Title: SF3A2 (Splicing factor 3a subunit 2), Gallus gallus [Q66VY4]

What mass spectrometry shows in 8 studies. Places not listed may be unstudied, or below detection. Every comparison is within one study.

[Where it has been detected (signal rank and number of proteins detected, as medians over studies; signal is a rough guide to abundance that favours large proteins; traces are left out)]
  chondrogenic micromass culture  #980 of 5900 (1 study)
  bursa of Fabricius (Gallus gallus with Reticuloendotheliosis virus)  #960 of 5600 (1 study)
  DT40 cells  #1800 of 5100 (2 studies)
  midbrain  #2000 of 5800 (1 study)
  brain  #2200 of 6300 (1 study)
  liver  #3000 of 5300 (1 study)

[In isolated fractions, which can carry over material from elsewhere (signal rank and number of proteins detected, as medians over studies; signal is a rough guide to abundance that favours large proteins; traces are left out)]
  DT40 cells, chromatin  #710 of 4200 (1 study)

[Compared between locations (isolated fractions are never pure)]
  Gallus gallus embryo cells | migrasomes (collagen) vs cell body | 3.1× lower (n=3)
  Gallus gallus embryo cells | migrasomes (trypsin) vs cell body | 3.1× lower (n=2)